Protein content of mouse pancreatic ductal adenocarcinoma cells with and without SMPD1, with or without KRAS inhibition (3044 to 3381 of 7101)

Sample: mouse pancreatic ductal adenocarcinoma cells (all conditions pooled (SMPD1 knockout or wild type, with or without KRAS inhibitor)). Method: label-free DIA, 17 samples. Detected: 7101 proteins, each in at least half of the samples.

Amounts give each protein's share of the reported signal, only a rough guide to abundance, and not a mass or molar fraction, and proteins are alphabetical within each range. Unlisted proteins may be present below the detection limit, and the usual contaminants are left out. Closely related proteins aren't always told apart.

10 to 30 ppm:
{"gene": "Aak1", "description": "AP2-associated protein kinase 1"}
{"gene": "Abcb10", "description": "ATP-binding cassette sub-family B member 10, mitochondrial"}
{"gene": "Abcc1", "description": "Multidrug resistance-associated protein 1"}
{"gene": "Abhd17b", "description": "Alpha/beta hydrolase domain-containing protein 17B"}
{"gene": "Abhd6", "description": "Monoacylglycerol lipase ABHD6"}
{"gene": "Acad8", "description": "Isobutyryl-CoA dehydrogenase, mitochondrial"}
{"gene": "Acp6", "description": "Lysophosphatidic acid phosphatase type 6"}
{"gene": "Aff4", "description": "AF4/FMR2 family member 4"}
{"gene": "Agps", "description": "Alkyldihydroxyacetonephosphate synthase, peroxisomal"}
{"gene": "Agrn", "description": "Isoform of A2ASQ1, Agrin"}
{"gene": "Ahctf1", "description": "Protein ELYS"}
{"gene": "Akap13", "description": "A-kinase anchor protein 13"}
{"gene": "Alkbh5", "description": "RNA demethylase ALKBH5"}
{"gene": "Anapc4", "description": "Anaphase-promoting complex subunit 4"}
{"gene": "Ankfy1", "description": "Rabankyrin-5"}
{"gene": "Apobec3", "description": "DNA dC->dU-editing enzyme APOBEC-3"}
{"gene": "App", "description": "Amyloid-beta precursor protein"}
{"gene": "Arfgap1", "description": "ADP-ribosylation factor GTPase-activating protein 1"}
{"gene": "Arhgef40", "description": "Rho guanine nucleotide exchange factor 40"}
{"gene": "Arhgef5", "description": "Rho guanine nucleotide exchange factor 5"}
{"gene": "Armc1", "description": "Armadillo repeat-containing protein 1"}
{"gene": "Armc10", "description": "Armadillo repeat-containing protein 10"}
{"gene": "Armc6", "description": "Armadillo repeat-containing protein 6"}
{"gene": "Asap2", "description": "Arf-GAP with SH3 domain, ANK repeat and PH domain-containing protein 2"}
{"gene": "Atl2", "description": "Atlastin-2"}
{"gene": "Atm", "description": "Serine-protein kinase ATM"}
{"gene": "Atp6v1d", "description": "V-type proton ATPase subunit D"}
{"gene": "Atp7a", "description": "Copper-transporting ATPase 1"}
{"gene": "Babam1", "description": "BRISC and BRCA1-A complex member 1"}
{"gene": "Bmi1", "description": "Polycomb complex protein BMI-1"}
{"gene": "Bnip1", "description": "Vesicle transport protein SEC20"}
{"gene": "Bnip3l", "description": "BCL2/adenovirus E1B 19 kDa protein-interacting protein 3-like"}
{"gene": "Brd7", "description": "Bromodomain-containing protein 7"}
{"gene": "C1d", "description": "Nuclear nucleic acid-binding protein C1D"}
{"gene": "Cactin", "description": "Splicing factor Cactin"}
{"gene": "Camk1d", "description": "Calcium/calmodulin-dependent protein kinase type 1D"}
{"gene": "Casc3", "description": "Protein CASC3"}
{"gene": "Cask", "description": "Peripheral plasma membrane protein CASK"}
{"gene": "Casp6", "description": "Caspase-6"}
{"gene": "Ccdc137", "description": "Coiled-coil domain-containing protein 137"}
{"gene": "Ccdc25", "description": "Coiled-coil domain-containing protein 25"}
{"gene": "Ccdc68", "description": "Coiled-coil domain-containing protein 68"}
{"gene": "Cdc123", "description": "Translation initiation factor eIF2 assembly protein"}
{"gene": "Cdc40", "description": "Pre-mRNA-processing factor 17"}
{"gene": "Cdc42ep5", "description": "Cdc42 effector protein 5"}
{"gene": "Cdk2", "description": "Cyclin-dependent kinase 2"}
{"gene": "Cdkn2aip", "description": "CDKN2A-interacting protein"}
{"gene": "Cemip2", "description": "Cell surface hyaluronidase"}
{"gene": "Cert1", "description": "Ceramide transfer protein"}
{"gene": "Cggbp1", "description": "CGG triplet repeat-binding protein 1"}
{"gene": "Chmp4c", "description": "Charged multivesicular body protein 4c"}
{"gene": "Cldn2", "description": "Claudin-2"}
{"gene": "Cnot2", "description": "CCR4-NOT transcription complex subunit 2"}
{"gene": "Coa6", "description": "Cytochrome c oxidase assembly factor 6 homolog"}
{"gene": "Col4a1", "description": "Collagen alpha-1(IV) chain"}
{"gene": "Commd2", "description": "COMM domain-containing protein 2"}
{"gene": "Comtd1", "description": "Catechol O-methyltransferase domain-containing protein 1"}
{"gene": "Coq9", "description": "Ubiquinone biosynthesis protein COQ9, mitochondrial"}
{"gene": "Cox15", "description": "Heme A synthase COX15"}
{"gene": "Cpne2", "description": "Copine-2"}
{"gene": "Cpt2", "description": "Carnitine O-palmitoyltransferase 2, mitochondrial"}
{"gene": "Crtc2", "description": "CREB-regulated transcription coactivator 2"}
{"gene": "Csnk1d", "description": "Casein kinase I isoform delta"}
{"gene": "Csnk1g3", "description": "Isoform of Q8C4X2, non-specific serine/threonine protein kinase"}
{"gene": "Csnk2a2", "description": "Casein kinase II subunit alpha'"}
{"gene": "Ctif", "description": "Isoform of Q6PEE2, CBP80/20-dependent translation initiation factor"}
{"gene": "Ctse", "description": "Cathepsin E"}
{"gene": "Cttnbp2nl", "description": "CTTNBP2 N-terminal-like protein"}
{"gene": "Cul4b", "description": "Cullin-4B"}
{"gene": "Cul5", "description": "Cullin-5"}
{"gene": "Cuta", "description": "Protein CutA"}
{"gene": "Cwc27", "description": "Spliceosome-associated protein CWC27 homolog"}
{"gene": "Cyp3a13", "description": "Cytochrome P450 3A13"}
{"gene": "D030056L22Rik", "description": "Isoform of Q8VCE4, RIKEN cDNA D030056L22 gene"}
{"gene": "Dcakd", "description": "Dephospho-CoA kinase domain-containing protein"}
{"gene": "Dctn3", "description": "Dynactin subunit 3"}
{"gene": "Ddah1", "description": "N(G),N(G)-dimethylarginine dimethylaminohydrolase 1"}
{"gene": "Dhcr24", "description": "Delta(24)-sterol reductase"}
{"gene": "Dip2b", "description": "Disco-interacting protein 2 homolog B"}
{"gene": "Dmap1", "description": "DNA methyltransferase 1-associated protein 1"}
{"gene": "Dnajb12", "description": "DnaJ homolog subfamily B member 12"}
{"gene": "Dus3l", "description": "Isoform of Q91XI1, tRNA-dihydrouridine(47) synthase"}
{"gene": "Echdc3", "description": "Enoyl-CoA hydratase domain-containing protein 3, mitochondrial"}
{"gene": "Efemp2", "description": "EGF-containing fibulin-like extracellular matrix protein 2"}
{"gene": "Elac2", "description": "Zinc phosphodiesterase ELAC protein 2"}
{"gene": "Elmo1", "description": "Engulfment and cell motility protein 1"}
{"gene": "Elp1", "description": "Elongator complex protein 1"}
{"gene": "Elp2", "description": "Elongator complex protein 2"}
{"gene": "Elp4", "description": "Elongator complex protein 4"}
{"gene": "Ephb4", "description": "Ephrin type-B receptor 4"}
{"gene": "Epn1", "description": "Epsin-1"}
{"gene": "Epn2", "description": "Epsin-2"}
{"gene": "Eps15", "description": "Epidermal growth factor receptor substrate 15"}
{"gene": "Erap1", "description": "Endoplasmic reticulum aminopeptidase 1"}
{"gene": "Erbb2", "description": "Receptor tyrosine-protein kinase erbB-2"}
{"gene": "Erc1", "description": "Isoform of Q99MI1, ELKS/RAB6-interacting/CAST family member 1"}
{"gene": "Fahd1", "description": "Oxaloacetate tautomerase FAHD1, mitochondrial"}
{"gene": "Fblim1", "description": "Filamin-binding LIM protein 1"}
{"gene": "Fech", "description": "Ferrochelatase, mitochondrial"}
{"gene": "Fnbp4", "description": "Formin-binding protein 4"}
{"gene": "Fryl", "description": "FRY like transcription coactivator"}
{"gene": "Galk2", "description": "N-acetylgalactosamine kinase"}
{"gene": "Galm", "description": "Galactose mutarotase"}
{"gene": "Gatad2a", "description": "Transcriptional repressor p66 alpha"}
{"gene": "Gimd1", "description": "GTPase IMAP family member GIMD1"}
{"gene": "Gipc2", "description": "PDZ domain-containing protein GIPC2"}
{"gene": "Gja1", "description": "Gap junction alpha-1 protein"}
{"gene": "Gldc", "description": "Glycine dehydrogenase (decarboxylating), mitochondrial"}
{"gene": "Gm2a", "description": "Ganglioside GM2 activator"}
{"gene": "Gnl1", "description": "Guanine nucleotide-binding protein-like 1"}
{"gene": "Golga3", "description": "Isoform of P55937, Golgi autoantigen, golgin subfamily a, 3"}
{"gene": "Gosr1", "description": "Golgi SNAP receptor complex member 1"}
{"gene": "Gpaa1", "description": "GPI-anchor transamidase component GPAA1"}
{"gene": "Gphn", "description": "Gephyrin"}
{"gene": "Gpr39", "description": "Isoform of Q5U431, G protein-coupled receptor 39"}
{"gene": "Gpx1", "description": "Glutathione peroxidase 1"}
{"gene": "Gsk3b", "description": "Glycogen synthase kinase-3 beta"}
{"gene": "Gtpbp4", "description": "GTP-binding protein 4"}
{"gene": "Hdac2", "description": "Histone deacetylase 2"}
{"gene": "Hdac3", "description": "Histone deacetylase 3"}
{"gene": "Hddc2", "description": "5'-deoxynucleotidase HDDC2"}
{"gene": "Hip1r", "description": "Huntingtin-interacting protein 1-related protein"}
{"gene": "Hmgcl", "description": "Hydroxymethylglutaryl-CoA lyase, mitochondrial"}
{"gene": "Homer3", "description": "Homer protein homolog 3"}
{"gene": "Iah1", "description": "Isoamyl acetate-hydrolyzing esterase 1 homolog"}
{"gene": "Il6st", "description": "Interleukin-6 receptor subunit beta"}
{"gene": "Ilvbl", "description": "2-hydroxyacyl-CoA lyase 2"}
{"gene": "Imp4", "description": "U3 small nucleolar ribonucleoprotein protein IMP4"}
{"gene": "Ints3", "description": "Integrator complex subunit 3"}
{"gene": "Iqgap3", "description": "IQ motif containing GTPase activating protein 3"}
{"gene": "Irf2bp1", "description": "Interferon regulatory factor 2-binding protein 1"}
{"gene": "Irs2", "description": "Insulin receptor substrate 2"}
{"gene": "Jund", "description": "Transcription factor JunD"}
{"gene": "Kcmf1", "description": "E3 ubiquitin-protein ligase KCMF1"}
{"gene": "Kct2", "description": "Keratinocyte-associated transmembrane protein 2"}
{"gene": "Kdelr2", "description": "ER lumen protein-retaining receptor 2"}
{"gene": "Kin", "description": "DNA/RNA-binding protein KIN17"}
{"gene": "Kitlg", "description": "Kit ligand"}
{"gene": "Klc2", "description": "Isoform of O88448, Kinesin light chain"}
{"gene": "Knop1", "description": "Lysine-rich nucleolar protein 1"}
{"gene": "Ldah", "description": "Lipid droplet-associated hydrolase"}
{"gene": "Lemd3", "description": "Inner nuclear membrane protein Man1"}
{"gene": "Lgr4", "description": "Leucine-rich repeat-containing G-protein coupled receptor 4"}
{"gene": "Lias", "description": "Lipoyl synthase, mitochondrial"}
{"gene": "Llgl1", "description": "Isoform of Q80Y17, LLGL1 scribble cell polarity complex component"}
{"gene": "Lrrc40", "description": "Leucine-rich repeat-containing protein 40"}
{"gene": "Ltbp3", "description": "Latent-transforming growth factor beta-binding protein 3"}
{"gene": "Lyrm4", "description": "LYR motif-containing protein 4"}
{"gene": "Macrod1", "description": "ADP-ribose glycohydrolase MACROD1"}
{"gene": "Mak16", "description": "Protein MAK16 homolog"}
{"gene": "Mal2", "description": "Protein MAL2"}
{"gene": "Man2a1", "description": "Alpha-mannosidase 2"}
{"gene": "Man2b1", "description": "Lysosomal alpha-mannosidase"}
{"gene": "Map2k4", "description": "Dual specificity mitogen-activated protein kinase kinase 4"}
{"gene": "Mapk14", "description": "Mitogen-activated protein kinase 14"}
{"gene": "Marchf5", "description": "E3 ubiquitin-protein ligase MARCHF5"}
{"gene": "Mark2", "description": "Serine/threonine-protein kinase MARK2"}
{"gene": "Max", "description": "Protein max"}
{"gene": "Mboat7", "description": "Membrane-bound acylglycerophosphatidylinositol O-acyltransferase MBOAT7"}
{"gene": "Meaf6", "description": "Chromatin modification-related protein MEAF6"}
{"gene": "Med30", "description": "Mediator of RNA polymerase II transcription subunit 30"}
{"gene": "Mettl1", "description": "tRNA (guanine-N(7)-)-methyltransferase"}
{"gene": "Mov10", "description": "Putative helicase MOV-10"}
{"gene": "Mpc2", "description": "Mitochondrial pyruvate carrier 2"}
{"gene": "Mre11", "description": "Double-strand break repair protein MRE11"}
{"gene": "Mroh1", "description": "Maestro heat-like repeat-containing protein family member 1"}
{"gene": "Mrpl15", "description": "Large ribosomal subunit protein uL15m"}
{"gene": "Mrpl18", "description": "Large ribosomal subunit protein uL18m"}
{"gene": "Mrpl48", "description": "Isoform of Q8JZS9, Mitochondrial ribosomal protein L48"}
{"gene": "Mrps11", "description": "Small ribosomal subunit protein uS11m"}
{"gene": "Mrps15", "description": "Small ribosomal subunit protein uS15m"}
{"gene": "Mrps2", "description": "Small ribosomal subunit protein uS2m"}
{"gene": "Mrps9", "description": "Small ribosomal subunit protein uS9m"}
{"gene": "Mrtfa", "description": "Isoform of Q8K4J6, Myocardin related transcription factor A"}
{"gene": "Mthfd1l", "description": "Monofunctional C1-tetrahydrofolate synthase, mitochondrial"}
{"gene": "Mycbp2", "description": "E3 ubiquitin-protein ligase MYCBP2"}
{"gene": "Naaa", "description": "N-acylethanolamine-hydrolyzing acid amidase"}
{"gene": "Ncbp3", "description": "Nuclear cap-binding protein subunit 3"}
{"gene": "Ncoa5", "description": "Nuclear receptor coactivator 5"}
{"gene": "Ndc1", "description": "Nucleoporin NDC1"}
{"gene": "Ndfip1", "description": "NEDD4 family-interacting protein 1"}
{"gene": "Ndufa10", "description": "NADH dehydrogenase [ubiquinone] 1 alpha subcomplex subunit 10, mitochondrial"}
{"gene": "Ndufa9", "description": "NADH dehydrogenase [ubiquinone] 1 alpha subcomplex subunit 9, mitochondrial"}
{"gene": "Ndufb5", "description": "NADH dehydrogenase [ubiquinone] 1 beta subcomplex subunit 5, mitochondrial"}
{"gene": "Nfyc", "description": "Nuclear transcription factor Y subunit gamma"}
{"gene": "Ngdn", "description": "Neuroguidin"}
{"gene": "Nipsnap2", "description": "Protein NipSnap homolog 2"}
{"gene": "Nkiras2", "description": "NF-kappa-B inhibitor-interacting Ras-like protein 2"}
{"gene": "Nol7", "description": "U3 small nucleolar RNA-associated protein NOL7"}
{"gene": "Npc1", "description": "NPC intracellular cholesterol transporter 1"}
{"gene": "Nqo2", "description": "Ribosyldihydronicotinamide dehydrogenase [quinone]"}
{"gene": "Nrn1", "description": "Neuritin"}
{"gene": "Nubp2", "description": "Cytosolic Fe-S cluster assembly factor NUBP2"}
{"gene": "Nup160", "description": "Nuclear pore complex protein Nup160"}
{"gene": "Nup88", "description": "Nuclear pore complex protein Nup88"}
{"gene": "Nusap1", "description": "Nucleolar and spindle-associated protein 1"}
{"gene": "Nvl", "description": "Nuclear valosin-containing protein-like"}
{"gene": "Nxn", "description": "Nucleoredoxin"}
{"gene": "Nxt1", "description": "NTF2-related export protein 1"}
{"gene": "Ocln", "description": "Occludin"}
{"gene": "Odr4", "description": "Protein odr-4 homolog"}
{"gene": "Oga", "description": "Protein O-GlcNAcase"}
{"gene": "Otud6b", "description": "Deubiquitinase OTUD6B"}
{"gene": "Otulin", "description": "Ubiquitin thioesterase otulin"}
{"gene": "Ovca2", "description": "Esterase OVCA2"}
{"gene": "Pacs1", "description": "Phosphofurin acidic cluster sorting protein 1"}
{"gene": "Pals1", "description": "Protein PALS1"}
{"gene": "Parvb", "description": "Beta-parvin"}
{"gene": "Pbrm1", "description": "Isoform of Q8BSQ9, Polybromo 1"}
{"gene": "Pcdh1", "description": "Isoform of Q8CFX3, Protocadherin 1"}
{"gene": "Pdia5", "description": "Protein disulfide-isomerase A5"}
{"gene": "Pdzd11", "description": "PDZ domain-containing protein 11"}
{"gene": "Phc2", "description": "Polyhomeotic-like protein 2"}
{"gene": "Pi4k2a", "description": "Phosphatidylinositol 4-kinase type 2-alpha"}
{"gene": "Pih1d1", "description": "PIH1 domain-containing protein 1"}
{"gene": "Pinx1", "description": "PIN2/TERF1-interacting telomerase inhibitor 1"}
{"gene": "Pip4k2c", "description": "Phosphatidylinositol 5-phosphate 4-kinase type-2 gamma"}
{"gene": "Pkd2", "description": "Polycystin-2"}
{"gene": "Plekhg3", "description": "Pleckstrin homology domain-containing family G member 3"}
{"gene": "Plekho2", "description": "Pleckstrin homology domain-containing family O member 2"}
{"gene": "Plin2", "description": "Perilipin-2"}
{"gene": "Plod2", "description": "Procollagen-lysine,2-oxoglutarate 5-dioxygenase 2"}
{"gene": "Plpp1", "description": "Phospholipid phosphatase 1"}
{"gene": "Pmf1", "description": "Polyamine-modulated factor 1"}
{"gene": "Poldip2", "description": "Polymerase delta-interacting protein 2"}
{"gene": "Polr1g", "description": "DNA-directed RNA polymerase I subunit RPA34"}
{"gene": "Polr1h", "description": "DNA-directed RNA polymerase I subunit RPA12"}
{"gene": "Pop1", "description": "Processing of 1, ribonuclease P/MRP family, (S. cerevisiae)"}
{"gene": "Pphln1", "description": "Periphilin-1"}
{"gene": "Ppp2r1b", "description": "Serine/threonine-protein phosphatase 2A 65 kDa regulatory subunit A beta isoform"}
{"gene": "Proser2", "description": "Proline and serine-rich protein 2"}
{"gene": "Psen1", "description": "Presenilin-1"}
{"gene": "Ptcd3", "description": "Small ribosomal subunit protein mS39"}
{"gene": "Ptgr1", "description": "Prostaglandin reductase 1"}
{"gene": "Ptgr2", "description": "Prostaglandin reductase 2"}
{"gene": "Ptrhd1", "description": "Putative peptidyl-tRNA hydrolase PTRHD1"}
{"gene": "Pus1", "description": "Pseudouridylate synthase 1 homolog"}
{"gene": "Pycr1", "description": "Pyrroline-5-carboxylate reductase 1, mitochondrial"}
{"gene": "Rabep2", "description": "Rab GTPase-binding effector protein 2"}
{"gene": "Rbfox2", "description": "RNA binding protein fox-1 homolog 2"}
{"gene": "Rbm28", "description": "RNA-binding protein 28"}
{"gene": "Rbpj", "description": "Recombining binding protein suppressor of hairless"}
{"gene": "Rcor1", "description": "REST corepressor 1"}
{"gene": "Reep6", "description": "Receptor expression-enhancing protein 6"}
{"gene": "Rex1bd", "description": "Required for excision 1-B domain-containing protein"}
{"gene": "Rin1", "description": "Isoform of Q921Q7, Ras and Rab interactor 1"}
{"gene": "Ripk1", "description": "Receptor-interacting serine/threonine-protein kinase 1"}
{"gene": "Rnaseh2a", "description": "Ribonuclease H2 subunit A"}
{"gene": "RO60", "description": "RNA-binding protein Ro60"}
{"gene": "Rock1", "description": "Rho-associated protein kinase 1"}
{"gene": "Rrp12", "description": "RRP12-like protein"}
{"gene": "Rsf1", "description": "Remodeling and spacing factor 1"}
{"gene": "Sap130", "description": "Histone deacetylase complex subunit SAP130"}
{"gene": "Scaf8", "description": "SR-related and CTD-associated factor 8"}
{"gene": "Scarb1", "description": "Scavenger receptor class B member 1"}
{"gene": "Sccpdh", "description": "Saccharopine dehydrogenase-like oxidoreductase"}
{"gene": "Seh1l", "description": "Nucleoporin SEH1"}
{"gene": "Sel1l", "description": "Protein sel-1 homolog 1"}
{"gene": "Senp7", "description": "Sentrin-specific protease 7"}
{"gene": "Serinc3", "description": "Serine incorporator 3"}
{"gene": "Sgf29", "description": "SAGA-associated factor 29"}
{"gene": "Sigmar1", "description": "Sigma non-opioid intracellular receptor 1"}
{"gene": "Slc35f6", "description": "Solute carrier family 35 member F6"}
{"gene": "Slc39a7", "description": "Zinc transporter SLC39A7"}
{"gene": "Slc4a7", "description": "Isoform of Q8BTY2, Anion exchange protein"}
{"gene": "Slc9a1", "description": "Sodium/hydrogen exchanger 1"}
{"gene": "Slmap", "description": "Sarcolemmal membrane-associated protein"}
{"gene": "Slx9", "description": "Ribosome biogenesis protein SLX9 homolog"}
{"gene": "Smap1", "description": "Stromal membrane-associated protein 1"}
{"gene": "Smg8", "description": "Nonsense-mediated mRNA decay factor SMG8"}
{"gene": "Snf8", "description": "Vacuolar-sorting protein SNF8"}
{"gene": "Snx17", "description": "Sorting nexin-17"}
{"gene": "Snx4", "description": "Sorting nexin-4"}
{"gene": "Snx7", "description": "Isoform of Q9CY18, Sorting nexin 7"}
{"gene": "Snx9", "description": "Sorting nexin-9"}
{"gene": "Spats2", "description": "Spermatogenesis-associated serine-rich protein 2"}
{"gene": "Spns1", "description": "Protein spinster homolog 1"}
{"gene": "Srp72", "description": "Signal recognition particle subunit SRP72"}
{"gene": "Stambp", "description": "STAM-binding protein"}
{"gene": "Stard3nl", "description": "STARD3 N-terminal-like protein"}
{"gene": "Stat6", "description": "Signal transducer and transcription activator 6"}
{"gene": "Stim2", "description": "Stromal interaction molecule 2"}
{"gene": "Stn1", "description": "CST complex subunit STN1"}
{"gene": "Stx5", "description": "Syntaxin-5"}
{"gene": "Stx6", "description": "Syntaxin-6"}
{"gene": "Stxbp3", "description": "Syntaxin-binding protein 3"}
{"gene": "Sugp1", "description": "SURP and G-patch domain-containing protein 1"}
{"gene": "Sympk", "description": "Symplekin"}
{"gene": "Tacc2", "description": "Isoform of Q9JJG0, Transforming, acidic coiled-coil containing protein 2"}
{"gene": "Taf9", "description": "Transcription initiation factor TFIID subunit 9"}
{"gene": "Tamm41", "description": "Phosphatidate cytidylyltransferase, mitochondrial"}
{"gene": "Tanc1", "description": "Protein TANC1"}
{"gene": "Tex264", "description": "Testis-expressed protein 264 homolog"}
{"gene": "Tfb2m", "description": "Dimethyladenosine transferase 2, mitochondrial"}
{"gene": "Tgoln1", "description": "Trans-Golgi network integral membrane protein 1"}
{"gene": "Thoc6", "description": "THO complex subunit 6 homolog"}
{"gene": "Timp2", "description": "Metalloproteinase inhibitor 2"}
{"gene": "Tmem168", "description": "Transmembrane protein 168"}
{"gene": "Tmem97", "description": "Sigma intracellular receptor 2"}
{"gene": "Tmem9b", "description": "Transmembrane protein 9B"}
{"gene": "Tnfrsf10b", "description": "Tumor necrosis factor receptor superfamily member 10B"}
{"gene": "Tnfrsf23", "description": "Tumor necrosis factor receptor superfamily member 23"}
{"gene": "Tns3", "description": "Isoform of Q5SSZ5, Tensin 3"}
{"gene": "Tom1l1", "description": "TOM1-like protein 1"}
{"gene": "Tom1l2", "description": "TOM1-like protein 2"}
{"gene": "Top2a", "description": "DNA topoisomerase 2-alpha"}
{"gene": "Tox4", "description": "TOX high mobility group box family member 4"}
{"gene": "Tram1", "description": "Translocating chain-associated membrane protein 1"}
{"gene": "Trim16", "description": "Isoform of Q99PP9, Tripartite motif-containing 16"}
{"gene": "Triobp", "description": "TRIO and F-actin-binding protein"}
{"gene": "Trip12", "description": "E3 ubiquitin-protein ligase TRIP12"}
{"gene": "Trmt5", "description": "tRNA (guanine(37)-N(1))-methyltransferase"}
{"gene": "Tssc4", "description": "U5 small nuclear ribonucleoprotein TSSC4"}
{"gene": "Twsg1", "description": "Twisted gastrulation protein homolog 1"}
{"gene": "Ube2a", "description": "Ubiquitin-conjugating enzyme E2 A"}
{"gene": "Ube2b", "description": "Ubiquitin-conjugating enzyme E2 B"}
{"gene": "Ube2e2", "description": "Ubiquitin-conjugating enzyme E2 E2"}
{"gene": "Ube3a", "description": "Ubiquitin-protein ligase E3A"}
{"gene": "Ufc1", "description": "Ubiquitin-fold modifier-conjugating enzyme 1"}
{"gene": "Unc119b", "description": "Protein unc-119 homolog B"}
{"gene": "Unc13d", "description": "Protein unc-13 homolog D"}
{"gene": "Urm1", "description": "Ubiquitin-related modifier 1"}
{"gene": "Usp9x", "description": "Ubiquitin carboxyl-terminal hydrolase 9X"}
{"gene": "Utp15", "description": "U3 small nucleolar RNA-associated protein 15 homolog"}
{"gene": "Utp3", "description": "Something about silencing protein 10"}
{"gene": "Utrn", "description": "Utrophin"}
{"gene": "Vamp4", "description": "Vesicle-associated membrane protein 4"}
{"gene": "Vps25", "description": "Vacuolar protein-sorting-associated protein 25"}
{"gene": "Vps36", "description": "Vacuolar protein-sorting-associated protein 36"}
{"gene": "Wdr3", "description": "WD repeat-containing protein 3"}
{"gene": "Wipf2", "description": "WAS/WASL-interacting protein family member 2"}
{"gene": "Wwtr1", "description": "WW domain-containing transcription regulator protein 1"}
{"gene": "Xpot", "description": "Isoform of Q9CRT8, Exportin-T"}
{"gene": "Zfand5", "description": "AN1-type zinc finger protein 5"}
{"gene": "Zfr", "description": "Zinc finger RNA-binding protein"}
{"gene": "Zmym4", "description": "Zinc finger MYM-type protein 4"}
{"gene": "Znf148", "description": "Zinc finger protein 148"}
{"gene": "Znf706", "description": "Zinc finger protein 706"}